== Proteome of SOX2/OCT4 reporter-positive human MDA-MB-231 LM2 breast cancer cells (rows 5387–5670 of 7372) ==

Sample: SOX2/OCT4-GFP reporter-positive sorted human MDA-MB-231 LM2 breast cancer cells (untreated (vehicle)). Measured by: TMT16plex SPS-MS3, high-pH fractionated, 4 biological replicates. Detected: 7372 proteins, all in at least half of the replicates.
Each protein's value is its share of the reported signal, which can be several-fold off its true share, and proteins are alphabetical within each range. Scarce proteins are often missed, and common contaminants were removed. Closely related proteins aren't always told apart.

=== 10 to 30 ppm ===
gene name	protein id	protein name
A0A384NY64	A0A384NY64	Epididymis secretory sperm binding protein
A0A3B3ITX4	A0A3B3ITX4	Uncharacterized protein
ABCD4	O14678	Lysosomal cobalamin transporter ABCD4
ABHD11	Q8NFV4	sn-1-specific diacylglycerol lipase ABHD11
ACAD11	Q709F0	Acyl-CoA dehydrogenase family member 11
ACAP3	Q96P50	Arf-GAP with coiled-coil, ANK repeat and PH domain-containing protein 3
ACOT13	Q9NPJ3	Acyl-coenzyme A thioesterase 13
ACYP2	P14621	Acylphosphatase-2
ADGRF5	Q8IZF2	Adhesion G protein-coupled receptor F5
AGFG2	O95081	Arf-GAP domain and FG repeat-containing protein 2
AGPAT1	Q71VH6	1-acyl-sn-glycerol-3-phosphate acyltransferase
AHCYL1	A0A024R0A8	Adenosylhomocysteinase
AKR1C1	Q04828	Aldo-keto reductase family 1 member C1
ALDH1A3	P47895	Retinaldehyde dehydrogenase 3
ALG12	H7C4I6	Mannosyltransferase
ALG8	B3KQL8	Alpha-1,3-glucosyltransferase
ALKBH2	Q6NS38	DNA oxidative demethylase ALKBH2
ALKBH8	Q96BT7	tRNA (carboxymethyluridine(34)-5-O)-methyltransferase ALKBH8
AMDHD1	Q96NU7	Probable imidazolonepropionase
ANAPC10	Q9UM13	Anaphase-promoting complex subunit 10
ANAPC16	C5H3H2	Chromosome 10 open reading frame 104, isoform CRA_a
ANGEL2	Q5VTE6	Protein angel homolog 2
ANK1	P16157	Ankyrin-1
ARFGEF3	Q5TH69	Brefeldin A-inhibited guanine nucleotide-exchange protein 3
ARHGAP26	A0A2X0SSF1	ARHGAP26
ARL15	Q9NXU5	ADP-ribosylation factor-like protein 15
ARPC3	O15145	Actin-related protein 2/3 complex subunit 3
ARRB1	P49407	Beta-arrestin-1
ASB1	Q9Y576	Ankyrin repeat and SOCS box protein 1
ASF1B	A0A024R7G4	ASF1 anti-silencing function 1 homolog B (S. cerevisiae), isoform CRA_a
BAD	A0A024R562	BCL2-antagonist of cell death, isoform CRA_c
BARD1	A0AVN2	BRCA1 associated RING domain 1
BICD1	Q96G01	Protein bicaudal D homolog 1
BLOC1S2	Q6QNY1	Biogenesis of lysosome-related organelles complex 1 subunit 2
BLTP3A	Q6BDS2	Bridge-like lipid transfer protein family member 3A
BRCA1	A0A386IN41	Truncated breast and ovarian cancer susceptibility protein 1
BTBD10	B7Z503	BTB (POZ) domain containing 10, isoform CRA_c
BTBD2	Q9BX70	BTB/POZ domain-containing protein 2
BUD23	O43709	18S rRNA (guanine-N(7))-methyltransferase
C1GALT1C1	Q96EU7	C1GALT1-specific chaperone 1
C1orf174	Q8IYL3	UPF0688 protein C1orf174
C2orf69	Q8N8R5	Mitochondrial protein C2orf69
CAPN5	Q6ZRM8	cDNA FLJ46245 fis, clone TESTI4020596, highly similar to Homo sapiens calpain 5 (CAPN5)
CASP8AP2	A0A087WTW5	CASP8-associated protein 2
CCBL1	A8K563	Cysteine conjugate-beta lyase cytoplasmic (Glutamine transaminase K, kyneurenine aminotransferase), isoform CRA_a
CCDC77	Q9BR77	Coiled-coil domain-containing protein 77
CCDC97	A0A024R0L2	Uncharacterized protein
CCS	J3KNF4	Copper chaperone for superoxide dismutase
CDAN1	Q8IWY9	Codanin-1
CDC42EP4	Q9H3Q1	Cdc42 effector protein 4
CDCA3	B2R749	cDNA, FLJ93285, highly similar to Homo sapiens cell division cycle associated 3 (CDCA3), mRNA
CDH11	B4DMA7	cDNA FLJ58514, highly similar to Cadherin-11
CDH4	P55283	Cadherin-4
CDK2AP1	O14519	Cyclin-dependent kinase 2-associated protein 1
CDKN1C	A0A0G2JH30	Cyclin-dependent kinase inhibitor 1C
CDR2L	Q86X02	Cerebellar degeneration-related protein 2-like
CENPT	Q96BT3	Centromere protein T
CHCHD6	J3QTA6	MICOS complex subunit
CHMP6	I3L4A1	Charged multivesicular body protein 6
CKS1B	Q5T178	Cyclin-dependent kinases regulatory subunit
CMC1	Q7Z7K0	COX assembly mitochondrial protein homolog
COL2A1	P02458	Collagen alpha-1(II) chain
COQ9	H3BNT2	Ubiquinone biosynthesis protein COQ9, mitochondrial
COX20	Q5RI15	Cytochrome c oxidase assembly protein COX20, mitochondrial
CPEB4	Q17RY0	Cytoplasmic polyadenylation element-binding protein 4
CPVL	Q9H3G5	Probable serine carboxypeptidase CPVL
CRISPLD2	H3BTI0	Cysteine-rich secretory protein LCCL domain-containing 2
CST1	P01037	Cystatin-SN
CTC1	D3U719	Conserved telomere capping protein 1
CTDSPL	O15194	CTD small phosphatase-like protein
CTU1	Q7Z7A3	Cytoplasmic tRNA 2-thiolation protein 1
DBI	B8ZWD1	Acyl-CoA-binding protein
DCAF16	Q9NXF7	DDB1- and CUL4-associated factor 16
DEPDC1	Q5TB30	DEP domain-containing protein 1A
DGLUCY	H0YB09	D-glutamate cyclase, mitochondrial
DMXL1	F5H269	DmX-like protein 1
DNAJB2	P25686	DnaJ homolog subfamily B member 2
DNAJC17	Q9NVM6	DnaJ homolog subfamily C member 17
DNASE2	C0LQF2	Deoxyribonuclease II
DPH5	Q9H2P9	Diphthine methyl ester synthase
DPH7	Q9BTV6	Diphthine methyltransferase
DSE	Q9UL01	Dermatan-sulfate epimerase
DUSP6	A0A024RBC1	Dual specificity protein phosphatase
DVL1	O14640	Segment polarity protein dishevelled homolog DVL-1
E2F7	F8VSE7	Transcription factor E2F7
EEF1A2	Q05639	Elongation factor 1-alpha 2
ELF1	A0A0U1RRL5	ETS-related transcription factor Elf-1
ERGIC2	Q9HC06	Cd002 protein
ETV3	P41162	ETS translocation variant 3
EXOSC1	Q9Y3B2	Exosome complex component CSL4
EYA3	B1APR7	Eyes absent homolog
FAM76A	Q8TAV0	Protein FAM76A
FANCG	A0A0S2Z4A7	Fanconi anemia complementation group G isoform 3
FBXW5	Q969U6	F-box/WD repeat-containing protein 5
FDX1	P10109	Adrenodoxin, mitochondrial
FEM1B	Q9UK73	Protein fem-1 homolog B
FHIT	P49789	Bis(5'-adenosyl)-triphosphatase
FOXO3	O43524	Forkhead box protein O3
FRA10AC1	D3DR40	Chromosome 10 open reading frame 4, isoform CRA_b
FZD1	B2RC95	cDNA, FLJ95923, highly similar to Homo sapiens frizzled homolog 1 (Drosophila) (FZD1), mRNA
FZD2	Q86UZ8	FZD2 protein
GAA	A0A024R8Q1	Glucosidase, alpha acid (Pompe disease, glycogen storage disease type II), isoform CRA_a
GAMT	A0A1W2PR36	Guanidinoacetate N-methyltransferase
GAS2L3	G3V1N3	GAS2-like protein 3
GCSH	A0A1W2PQV2	Glycine cleavage system H protein, mitochondrial
GDPGP1	A0A024RC68	HCG1991723, isoform CRA_a
GEM	P55040	GTP-binding protein GEM
GNG5	P63218	Guanine nucleotide-binding protein G(I)/G(S)/G(O) subunit gamma-5
GNPTG	A2VDJ4	GNPTG protein
GORAB	Q5T7V8	RAB6-interacting golgin
GPBP1	D4PHA4	GC-rich promoter binding protein 1, isoform CRA_c
GPSM1	Q86YR5	G-protein-signaling modulator 1
GULP1	Q9UBP9	PTB domain-containing engulfment adapter protein 1
HAUS7	Q99871	HAUS augmin-like complex subunit 7
HAX1	O00165	HCLS1-associated protein X-1
HDAC8	A6NGJ7	Histone deacetylase 8
HGFAC	D6RAR4	Hepatocyte growth factor activator
HMOX1	P09601	Heme oxygenase 1
HYCC1	Q9BYI3	Hyccin
IFITM3	Q01628	Interferon-induced transmembrane protein 3
IFNAR1	P17181	Interferon alpha/beta receptor 1
IFNGR1	B2R6Q9	cDNA, FLJ93067, highly similar to Homo sapiens interferon gamma receptor 1 (IFNGR1), mRNA
IL27RA	Q6UWB1	Interleukin-27 receptor subunit alpha
ING3	Q9NXR8	Inhibitor of growth protein 3
INTS11	Q5TA45	Integrator complex subunit 11
JTB	O76095	Protein JTB
KAT5	A0A024R597	Histone acetyltransferase
KBTBD6	Q86V97	Kelch repeat and BTB domain-containing protein 6
KCTD10	F5GWA4	BTB/POZ domain-containing adapter for CUL3-mediated RhoA degradation protein 3
KDM8	A0A0S2Z5P8	Jumonji domain containing 5 isoform 2
KIFAP3	Q92845	Kinesin-associated protein 3
L2HGDH	A8K9B2	cDNA FLJ76725, highly similar to Homo sapiens L-2-hydroxyglutarate dehydrogenase (L2HGDH), mRNA
LCMT2	O60294	tRNA wybutosine-synthesizing protein 4
LGR4	Q9BXB1	Leucine-rich repeat-containing G-protein coupled receptor 4
LIN37	Q96GY3	Protein lin-37 homolog
LMBRD1	Q9NUN5	Lysosomal cobalamin transport escort protein LMBD1
LPCAT3	Q6P1A2	Lysophospholipid acyltransferase 5
LSM1	A0A0S2Z590	U6 snRNA-associated Sm-like protein LSm1
LSM7	Q9UK45	U6 snRNA-associated Sm-like protein LSm7
MAGEC1	O60732	Melanoma-associated antigen C1
MANEA	Q5SRI9	Glycoprotein endo-alpha-1,2-mannosidase
MAP3K1	Q13233	Mitogen-activated protein kinase kinase kinase 1
MAP3K5	Q99683	Mitogen-activated protein kinase kinase kinase 5
MARCHF6	O60337	E3 ubiquitin-protein ligase MARCHF6
MED13	Q9UHV7	Mediator of RNA polymerase II transcription subunit 13
MFSD5	Q6N075	Molybdate-anion transporter
MGST3	O14880	Glutathione S-transferase 3, mitochondrial
MICALL2	Q8IY33	MICAL-like protein 2
MIF4GD	A0A0S2Z5T5	MIF4G domain containing isoform 1
MND1	Q9BWT6	Meiotic nuclear division protein 1 homolog
MON1B	Q7L1V2	Vacuolar fusion protein MON1 homolog B
MOSPD2	Q8NHP6	Motile sperm domain-containing protein 2
MRFAP1	Q9Y605	MORF4 family-associated protein 1
MRPL17	Q9NRX2	Large ribosomal subunit protein bL17m
MRPL21	Q7Z2W9	Large ribosomal subunit protein bL21m
MRPL32	A4D1V4	Mitochondrial ribosomal protein L32
MRPL33	O75394	Large ribosomal subunit protein bL33m
MRPL53	Q96EL3	Large ribosomal subunit protein mL53
MRPS12	A0A024R0H2	Mitochondrial ribosomal protein S12, isoform CRA_a
MRPS28	A0A0S2Z5H0	Mitochondrial ribosomal protein S28 isoform 2
MRRF	A0A024R850	Mitochondrial ribosome recycling factor, isoform CRA_a
MSL1	Q68DK7	Male-specific lethal 1 homolog
MT1X	A0A140VJP8	Metallothionein
MTM1	A0A024RC06	Myotubularin 1, isoform CRA_a
MTMR14	Q8NCE2	Phosphatidylinositol-3,5-bisphosphate 3-phosphatase MTMR14
MXRA7	P84157	Matrix-remodeling-associated protein 7
NADK	A8K6D4	cDNA FLJ77769, highly similar to Homo sapiens NAD kinase, mRNA
NARFL	B3KPK9	cDNA FLJ31905 fis, clone NT2RP7004358, highly similar to Homo sapiens nuclear prelamin A recognition factor-like (NARFL), mRNA
NCALD	P61601	Neurocalcin-delta
NCK2	O43639	Cytoplasmic protein NCK2
NDST2	S4R438	Bifunctional heparan sulfate N-deacetylase/N-sulfotransferase 2
NDUFAF3	Q9BU61	NADH dehydrogenase [ubiquinone] 1 alpha subcomplex assembly factor 3
NFATC2	Q13469	Nuclear factor of activated T-cells, cytoplasmic 2
NFKBIZ	Q9BYH8	NF-kappa-B inhibitor zeta
NIPA2	Q8N8Q9	Magnesium transporter NIPA2
NKAP	Q8N5F7	NF-kappa-B-activating protein
NKIRAS2	Q9NYR9	NF-kappa-B inhibitor-interacting Ras-like protein 2
NMRAL1	Q9HBL8	NmrA-like family domain-containing protein 1
NPM3	O75607	Nucleoplasmin-3
NRP2	Q7Z3T9	Neuropilin
NT5DC2	Q9H857	5'-nucleotidase domain-containing protein 2
OSBPL1A	B3KU11	Oxysterol-binding protein
OSGEPL1	Q9H4B0	tRNA N6-adenosine threonylcarbamoyltransferase, mitochondrial
PAFAH2	Q99487	Platelet-activating factor acetylhydrolase 2, cytoplasmic
PAIP2	Q9BPZ3	Polyadenylate-binding protein-interacting protein 2
PANK2	Q9BZ23	Pantothenate kinase 2, mitochondrial
PANX1	Q96RD7	Pannexin-1
PCMTD2	V9GZ41	Protein-L-isoaspartate O-methyltransferase domain-containing protein 2
PDCD2	Q16342	Programmed cell death protein 2
PFDN4	Q9NQP4	Prefoldin subunit 4
PHF10	Q8WUB8	PHD finger protein 10
PHYH	O14832	Phytanoyl-CoA dioxygenase, peroxisomal
PKP4	Q99569	Plakophilin-4
PLEKHM1	Q9Y4G2	Pleckstrin homology domain-containing family M member 1
PLXND1	Q9Y4D7	Plexin-D1
PMF1	Q6P1K2	Polyamine-modulated factor 1
POMGNT1	B7Z7Q4	cDNA FLJ55434, highly similar to Protein O-linked-mannosebeta-1,2-N-acetylglucosaminyltransferase 1
PPP1R35	Q8TAP8	Protein phosphatase 1 regulatory subunit 35
PPP1R3D	Q86X09	Protein phosphatase 1 regulatory subunit
PSEN1	Q53FV8	Presenilin
PSEN2	P49810	Presenilin-2
PTDSS2	A0A024RC97	Phosphatidylserine synthase 2, isoform CRA_a
PTEN	A0A1V0DNR7	PTENbeta
PTTG1	Q2VPE7	PTTG1 protein
PTTG1IP	P53801	Pituitary tumor-transforming gene 1 protein-interacting protein
RBCK1	Q9BYM8	RanBP-type and C3HC4-type zinc finger-containing protein 1
RFXAP	O00287	Regulatory factor X-associated protein
RHOT1	H7BXZ6	Mitochondrial Rho GTPase
RLIM	Q9NVW2	E3 ubiquitin-protein ligase RLIM
RNF114	Q9Y508	E3 ubiquitin-protein ligase RNF114
RPL35	P42766	Large ribosomal subunit protein uL29
RPSAP58	A0A024R7P5	Similar to Laminin receptor 1, isoform CRA_a
RPUSD4	A0A024R3K2	RNA pseudouridylate synthase domain containing 4, isoform CRA_a
RRAD	P55042	GTP-binding protein RAD
RSL24D1	Q9UHA3	Probable ribosome biogenesis protein RLP24
RWDD2B	P57060	RWD domain-containing protein 2B
RXYLT1	Q9Y2B1	Ribitol-5-phosphate xylosyltransferase 1
S100A4	P26447	Protein S100-A4
SCAI	Q8N9R8	Protein SCAI
SCD	O00767	Stearoyl-CoA desaturase
SCYL3	X6RHX1	Protein-associating with the carboxyl-terminal domain of ezrin
SDC2	E7ESK6	Syndecan
SELENOO	Q9BVL4	Protein adenylyltransferase SelO, mitochondrial
SENP6	Q9GZR1	Sentrin-specific protease 6
SENP8	A8K8D3	cDNA FLJ77372, highly similar to Homo sapiens SUMO/sentrin specific peptidase family member 8 (SENP8), mRNA
SFT2D3	Q587I9	Vesicle transport protein SFT2C
SH3BP5L	Q7L8J4	SH3 domain-binding protein 5-like
SLC25A19	Q5JPC1	Solute carrier family 25 (Mitochondrial deoxynucleotide carrier), member 19, isoform CRA_a
SLC29A1	Q99808	Equilibrative nucleoside transporter 1
SLC36A1	E7EW39	Proton-coupled amino acid transporter 1
SLC41A1	Q8IVJ1	Solute carrier family 41 member 1
SLC43A3	B0AZP8	cDNA, FLJ79488, highly similar to Homo sapiens solute carrier family 43, member 3 (SLC43A3), mRNA
SLC7A11	Q9UPY5	Cystine/glutamate transporter
SLC9A6	Q92581	Sodium/hydrogen exchanger 6
SLF2	Q8IX21	SMC5-SMC6 complex localization factor protein 2
SMAD3	P84022	Mothers against decapentaplegic homolog 3
SMAP2	Q8WU79	Stromal membrane-associated protein 2
SNRPB2	B5BTZ8	Small nuclear ribonucleoprotein polypeptide B''
SNRPG	P62308	Small nuclear ribonucleoprotein G
SNX16	P57768	Sorting nexin-16
SPCS1	Q9Y6A9	Signal peptidase complex subunit 1
SPRYD7	A0A024RDT6	Chromosome 13 open reading frame 1, isoform CRA_a
SUMF1	Q8NBK3	Formylglycine-generating enzyme
TAF6L	A0A024R5A7	TAF6-like RNA polymerase II, p300/CBP-associated factor (PCAF)-associated factor, 65kDa, isoform CRA_a
TAOK2	Q9UL54	Serine/threonine-protein kinase TAO2
TARBP1	Q13395	tRNA (guanosine(18)-2'-O)-methyltransferase TARBP1
TBC1D24	Q9ULP9	TBC1 domain family member 24
TFDP1	A0A024RDY4	Transcription factor
THAP1	Q9NVV9	THAP domain-containing protein 1
TLE5	Q08117	TLE family member 5
TMEM33	A6QKW0	
TNFRSF12A	Q9NP84	Tumor necrosis factor receptor superfamily member 12A
TPST1	A0A024RDK9	Protein-tyrosine sulfotransferase
TRAPPC10	P48553	Trafficking protein particle complex subunit 10
TRIM8	Q9BZR9	E3 ubiquitin-protein ligase TRIM8
TRMT11	Q7Z4G4	tRNA (guanine(10)-N(2))-methyltransferase TRMT11
TRPC4AP	Q8TEL6	Short transient receptor potential channel 4-associated protein
TSPAN9	O75954	Tetraspanin-9
TTC39C	Q8N584	Tetratricopeptide repeat protein 39C
TYMP	E5KRG5	Thymidine phosphorylase
UBE2J2	D6RD90	Ubiquitin-conjugating enzyme E2 J2
UBE2L6	O14933	Ubiquitin/ISG15-conjugating enzyme E2 L6
UBE3B	B9EK57	Ubiquitin protein ligase E3B
UBL5	A0A024R7B0	Testicular tissue protein Li 217
UFC1	Q9Y3C8	Ubiquitin-fold modifier-conjugating enzyme 1
ULBP2	Q9BZM5	UL16-binding protein 2
UNK	Q9C0B0	RING finger protein unkempt homolog
UQCR10	Q9UDW1	Cytochrome b-c1 complex subunit 9
USP46	H7BZK6	Ubiquitin carboxyl-terminal hydrolase 46
USP54	Q70EL1	Ubiquitin carboxyl-terminal hydrolase 54
VPS72	Q15906	Vacuolar protein sorting-associated protein 72 homolog
VTI1B	Q9UEU0	Vesicle transport through interaction with t-SNAREs homolog 1B
WDR19	Q8NEZ3	WD repeat-containing protein 19
WDR54	Q9H977	WD repeat-containing protein 54
WRAP73	Q9P2S5	WD repeat-containing protein WRAP73
WWC1	H3BLZ3	Protein KIBRA
YY2	O15391	Transcription factor YY2
ZBTB11	O95625	Zinc finger and BTB domain-containing protein 11
ZFAND2B	A0A024R435	Zinc finger, AN1-type domain 2B, isoform CRA_a
ZFAND6	Q6FIF0	AN1-type zinc finger protein 6
ZNF143	E7EN86	Zinc finger protein 143
ZNF24	A0A024RC47	Zinc finger protein 24 (KOX 17), isoform CRA_b
ZNF654	Q8IZM8	Zinc finger protein 654
ZNF8	P17098	Zinc finger protein 8